# FBXL18 (F-box/LRR-repeat protein 18) in Homo sapiens (entries 1 to 204 of 408)

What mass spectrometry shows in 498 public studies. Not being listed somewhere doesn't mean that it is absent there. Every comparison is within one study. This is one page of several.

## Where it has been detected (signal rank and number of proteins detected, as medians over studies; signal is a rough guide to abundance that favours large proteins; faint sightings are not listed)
• 1321N1 cells — #1300 of 11000 (1 study)
• Panc 10.05 cells — #1100 of 5500 (1 study)
• cardiac organoids — #1300 of 6600 (1 study)
• LM2 cells — #1800 of 7400 (1 study)
• SK-BR-3 cells — #1600 of 5600 (1 study)
• OECM-1 cells — #1800 of 6700 (1 study)
• SCaBER cells — #1600 of 5400 (1 study)
• SW1990 cells — #1900 of 7000 (1 study)
• mature monocyte-derived dendritic cells (Homo sapiens with human herpesvirus 2) — #1400 of 3800 (1 study)
• NCI-H292 cells — #1800 of 6000 (1 study)
• temporal cortex — #1700 of 4800 (2 studies, 1300 to 2000)
• BT-474 cells — #1900 of 6100 (3 studies, 1500 to 2500)
• bronchial epithelial cells (Homo sapiens with Severe acute respiratory syndrome coronavirus 2) — #1800 of 5400 (1 study)
• HPAC cells — #1900 of 6100 (1 study)
• fibroblasts (Homo sapiens with Murine respirovirus) — #2100 of 7300 (1 study)
• CA1 region of hippocampus — #1800 of 5300 (1 study)
• cultured breast cell line — #2100 of 6900 (1 study)
• NT2-D1 cells — #1700 of 4800 (1 study)
• trophoblast stem cells — #1800 of 5200 (2 studies, 1600 to 2100)
• MDA-MB-231-LM2 cells — #1900 of 5600 (1 study)
• MO3.13 cells — #1300 of 2400 (2 studies, 890 to 1600)
• H4 cells — #1800 of 5100 (1 study)
• U2OS cells — #2000 of 5900 (16 studies, middle half 1800 to 2900)
• SaOS-2 cells — #2200 of 7000 (1 study)
• OE33 cells — #2000 of 5500 (1 study)
• SNU-387 cells — #2100 of 6300 (2 studies, 470 to 3800)
• D283 Med cells — #2700 of 9600 (1 study)
• Calu-3 cells (Homo sapiens with Severe acute respiratory syndrome coronavirus 2) — #2400 of 7400 (4 studies, 2200 to 3500)
• dentate gyrus — #2000 of 4900 (1 study)
• low-grade serous ovarian cancer cells — #1600 of 3400 (1 study)
• white matter — #2300 of 6900 (1 study)
• NB1 cells — #2600 of 8300 (2 studies, 2400 to 2800)
• bronchial epithelial cells (Homo sapiens with Severe acute respiratory syndrome-related coronavirus) — #2100 of 5400 (1 study)
• organotypic epidermis — #2400 of 6700 (1 study)
• SQ20B cells — #1600 of 3200 (1 study)
• Panc-1 cells — #2300 of 6600 (5 studies, 1300 to 2700)
• bronchial epithelial cells — #2100 of 5500 (1 study)
• Patu-T cells — #1500 of 2800 (1 study)
• MRC-5 cells — #2200 of 5900 (1 study)
• HFFF-TERT fibroblasts (Homo sapiens with human cytomegalovirus) — #2200 of 5800 (1 study)
• A375R cells — #2200 of 5600 (1 study)
• SCC61 cells — #1700 of 3300 (1 study)
• iPSC-derived endothelial cells — #2400 of 6700 (1 study)
• hTERT RPE-1 cells — #2500 of 7100 (3 studies, 2300 to 2700)
• HUVEC-CS cells — #2300 of 5900 (1 study)
• SH-SY5Y cells — #2600 of 7500 (13 studies, middle half 2200 to 3500)
• MRC-5 cells (Homo sapiens with Simian adenovirus Y25 with Severe acute respiratory syndrome coronavirus 2) — #2300 of 5900 (1 study)
• THP-1 macrophages (Homo sapiens with Vaccinia virus) — #2500 of 7200 (1 study)
• A1847 cells — #2000 of 4400 (1 study)
• prostate cancer organoids — #2500 of 7100 (1 study)
• T24 cells — #2600 of 7700 (2 studies, 2600 to 2700)
• pancreatic cancer cells — #2500 of 7000 (2 studies, 1700 to 3400)
• hippocampal graft (Homo sapiens with Mus musculus) — #2700 of 7600 (1 study)
• T47D cells — #2300 of 5700 (4 studies, 1600 to 3400)
• A549 cells (Homo sapiens with Simian adenovirus Y25 with Severe acute respiratory syndrome coronavirus 2) — #2500 of 6400 (1 study)
• JHOC-5 cells — #2600 of 6900 (2 studies, 1600 to 3500)
• medulloblastoma tumor — #2800 of 8300 (1 study)
• BT-20 cells — #2500 of 6000 (2 studies, 2100 to 2900)
• substantia nigra — #2300 of 5000 (2 studies, 1800 to 2800)
• tumor pericytes — #2400 of 5600 (1 study)
• SU.86.86 cells — #2900 of 7900 (1 study)
• THP-1 macrophages — #2500 of 5600 (3 studies, 2200 to 3000)
• SUM159PT cells — #2600 of 6000 (4 studies, 1800 to 4000)
• SCC13 cells — #2200 of 4400 (1 study)
• perirhinal cortex — #2300 of 4900 (1 study)
• KM12SM cells — #2700 of 6700 (1 study)
• H441 cells — #3000 of 7700 (2 studies, 2300 to 3600)
• HMy2.C1R cells — #3000 of 7700 (1 study)
• MCF10A cells — #2900 of 7300 (4 studies, 1900 to 3200)
• SK-MEL-2 cells — #2800 of 6600 (1 study)
• SW480 cells — #3000 of 7900 (5 studies, 2300 to 4100)
• Flp-In T-REx 293 cells — #3100 of 8300 (1 study)
• fibroblasts — #2900 of 7000 (2 studies, 2100 to 3600)
• HCT-15 cells — #2500 of 5400 (1 study)
• frontal cortex — #2200 of 4100 (3 studies, 1800 to 2500)
• glioma stem cells — #3200 of 8500 (2 studies, 1800 to 4600)
• lentoid bodies — #3200 of 8700 (1 study)
• SW620 cells — #2900 of 6800 (3 studies, 550 to 4500)
• ABC-1 cells — #2000 of 3300 (1 study)
• hippocampus — #2400 of 4700 (2 studies, 2100 to 2700)
• BxPC-3 cells — #2000 of 3400 (2 studies)
• SK-MEL-28 cells — #3600 of 11000 (1 study)
• NCI-H1568 cells — #3000 of 7200 (1 study)
• MIA PaCa-2 cells — #2800 of 6100 (7 studies, 2300 to 3300)
• SNU-C5 cells (Homo sapiens with Escherichia coli) — #3400 of 9100 (1 study)
• OCI-Ly1 cells — #3100 of 7900 (1 study)
• monocyte-derived mature dendritic cells (Homo sapiens with Human alphaherpesvirus 2) — #2200 of 3900 (1 study)
• A375 cells — #2800 of 6000 (12 studies, middle half 2300 to 2900)
• skin organoid epidermis — #3000 of 7100 (1 study)
• placenta barrier model — #3000 of 7000 (1 study)
• temporal lobe — #2200 of 3800 (1 study)
• head and neck squamous cell carcinoma tumor — #3400 of 9200 (1 study)
• PSN1 cells — #3400 of 8900 (1 study)
• NCI-H660 cells — #3500 of 9500 (1 study)
• entorhinal cortex — #2500 of 4800 (1 study)
• MCF7 and T47D cells — #3100 of 7400 (1 study)
• HaCaT cells — #3300 of 8400 (3 studies, 2900 to 3500)
• Calu-3 cells — #3100 of 7400 (2 studies, 2300 to 3900)
• mesangial cells — #3000 of 6800 (1 study)
• kidney tubular epithelial cells — #3500 of 9200 (1 study)
• H226 cells — #2100 of 3100 (1 study)
• HT-1080 cells — #3000 of 6600 (4 studies, 2500 to 4800)
• iPSC-derived neurons — #3300 of 8100 (3 studies, 2500 to 4700)
• MDA-MB-231 cells — #2800 of 5700 (18 studies, middle half 2400 to 3600)
• glioblastoma cells — #3100 of 7200 (3 studies, 3000 to 3300)
• monocyte-derived mature dendritic cells (Homo sapiens with Human alphaherpesvirus 1) — #2300 of 3900 (1 study)
• SK-N-BE(2) cells — #3200 of 7600 (1 study)
• JSQ-3 cells — #2100 of 3300 (1 study)
• ERα-CALUX cells — #2600 of 4700 (1 study)
• N/TERT keratinocytes — #2600 of 4700 (1 study)
• iPSC-derived cardiomyocytes — #3500 of 8600 (2 studies, 2000 to 5000)
• lymphoma cell lines — #3600 of 9100 (1 study)
• melanoma — #3200 of 7400 (2 studies, 2200 to 4300)
• granulosa cells — #2900 of 5700 (1 study)
• bone marrow stromal stem cells — #2300 of 3700 (1 study)
• OVCAR-8 cells — #3000 of 6300 (2 studies, 2500 to 3500)
• NLF cells — #2300 of 3600 (1 study)
• LS180 cells — #4000 of 11000 (1 study)
• UM-UC-3 cells — #2100 of 3100 (1 study)
• DU145 cells — #3000 of 6000 (1 study)
• MDA-MB-468 cells — #3100 of 6700 (3 studies, 2000 to 3200)
• mesenchymal stem cells — #3200 of 6900 (2 studies, 2900 to 3500)
• cervical squamous cell carcinoma cells — #3100 of 6300 (1 study)
• RC-K8 cells — #3400 of 7800 (1 study)
• iPSC-derived dopaminergic neurons — #3600 of 8800 (1 study)
• SNU-C5 cells — #3400 of 8000 (1 study)
• SW1463 cells — #3600 of 8600 (1 study)
• patient-derived tumoroids — #3200 of 6600 (1 study)
• BJ-5ta cells — #3100 of 6400 (1 study)
• TIG-3 cells — #3200 of 6700 (1 study)
• 143B cells — #2600 of 4500 (1 study)
• PC-3 cells — #3200 of 6900 (7 studies, 2200 to 3900)
• A549 cells (Homo sapiens with Influenza B virus) — #2900 of 5300 (1 study)
• A549 cells (Homo sapiens with Influenza A virus) — #3700 of 8800 (2 studies, 3100 to 4300)
• cholangiocytes — #3400 of 7500 (1 study)
• HT-29 cells — #3800 of 9100 (3 studies, 3400 to 4200)
• HEK293T cells — #3400 of 7300 (17 studies, middle half 3000 to 4300)
• medulloblastoma — #3500 of 7700 (2 studies, 2800 to 4100)
• dental pulp stem cells — #2600 of 4400 (1 study)
• Jurkat cells — #3400 of 7500 (9 studies, middle half 3300 to 3900)
• neural stem cells — #3600 of 8400 (2 studies)
• A549 cells — #3300 of 6700 (22 studies, middle half 2500 to 4000)
• blood outgrowth endothelial cells — #3600 of 8300 (1 study)
• HCC1937 cells — #2500 of 4100 (1 study)
• KYSE-270 cells — #3600 of 8300 (1 study)
• HCCLM3 cells — #3100 of 5800 (1 study)
• keratinocytes — #2600 of 4400 (2 studies, 1900 to 3400)
• HFFF-TERT fibroblasts (Homo sapiens with Human betaherpesvirus 5) — #3400 of 7000 (2 studies, 3000 to 3800)
• bone marrow mesenchymal stromal cells — #3100 of 5800 (1 study)
• skin — #2400 of 3400 (1 study)
• KM12C cells — #3300 of 6800 (1 study)
• prefrontal cortex — #3800 of 8500 (1 study)
• iPSC-derived astrocytes — #3400 of 6900 (2 studies, 3000 to 3800)
• limbal epithelial stem cells — #2600 of 4100 (1 study)
• mature monocyte-derived dendritic cells (Homo sapiens with human herpesvirus 1) — #2500 of 3800 (1 study)
• COR-L24 cells — #3800 of 8500 (1 study)
• lung adenocarcinoma cells — #3500 of 7100 (2 studies, 2500 to 4400)
• QH cells — #2500 of 3500 (1 study)
• aortic smooth muscle cells — #3000 of 5300 (1 study)
• AGS cells — #3000 of 5300 (3 studies, 2600 to 3000)
• HUVEC — #3300 of 6500 (5 studies, 2500 to 4200)
• kidney endothelial cells — #3800 of 8500 (1 study)
• BE(2)-C cells — #3600 of 7400 (1 study)
• MD55A3 cells — #3600 of 7700 (1 study)
• induced neurons — #3600 of 7600 (3 studies, 3400 to 4300)
• HBEC3-KT cells — #2800 of 4600 (1 study)
• Huh7 cells — #4000 of 9000 (4 studies, 3800 to 4700)
• induced pluripotent stem cells — #3700 of 7900 (10 studies, middle half 3400 to 4200)
• HCT116 cells — #3400 of 6500 (16 studies, middle half 3000 to 3900)
• SNU-423 cells — #3400 of 6600 (1 study)
• IMR-90 cells — #3700 of 7500 (1 study)
• premotor cortex — #2600 of 3700 (1 study)
• skin fibroblasts — #3200 of 5700 (3 studies, 2600 to 4200)
• U251 cells — #3500 of 6600 (2 studies, 3200 to 3800)
• iPSC-derived neuronal cells — #3700 of 7600 (1 study)
• aortic endothelial cells — #4000 of 8600 (1 study)
• HFFF-TERT fibroblasts — #3500 of 6900 (2 studies, 2400 to 4600)
• endothelial colony forming cells — #3900 of 8300 (1 study)
• bladder cancer cell lines — #3000 of 4900 (1 study)
• brain — #3100 of 5100 (3 studies, 2400 to 3800)
• KM12 cells — #3500 of 6700 (1 study)
• lung endothelial cells — #4000 of 8500 (1 study)
• kidney tubules — #3000 of 5000 (1 study)
• brain microvascular endothelial cells — #3500 of 6500 (2 studies, 3400 to 3700)
• A431 cells — #3400 of 6200 (2 studies, 2800 to 4100)
• cerebral cortex — #3300 of 5600 (3 studies, 870 to 3400)
• AsPC-1 cells — #3200 of 5300 (2 studies, 2700 to 3700)
• MCF-7 cells — #3700 of 7200 (13 studies, middle half 2900 to 4200)
• patient-derived glioblastoma cells — #2800 of 4100 (1 study)
• GAMG cells — #3700 of 7000 (2 studies, 3400 to 3900)
• colorectal cancer organoids — #3500 of 6300 (2 studies, 3400 to 3600)
• NCI-H2030 cells — #3300 of 5600 (2 studies, 3100 to 3500)
• LNCaP cells — #4100 of 8800 (1 study)
• HFFF-TERT fibroblasts (Homo sapiens with Vaccinia virus) — #3700 of 6900 (2 studies, 2700 to 4700)
• ES-2 cells — #3100 of 4800 (1 study)
• 1BR3-hTERT cells — #3800 of 7400 (1 study)
• RKO cells — #3400 of 5900 (3 studies, 2400 to 4500)
• KURAMOCHI cells — #3100 of 5100 (1 study)
• synovial fibroblasts — #3400 of 6000 (1 study)
• iPSC-derived cortical neurons — #3000 of 4600 (1 study)
• brain endothelial cells — #4100 of 8500 (1 study)
• Hep3B2.1-7 cells — #3700 of 6600 (1 study)
• germinal vesicle oocytes — #3500 of 6000 (1 study)
• cortical organoids — #3300 of 5500 (2 studies, 2900 to 3700)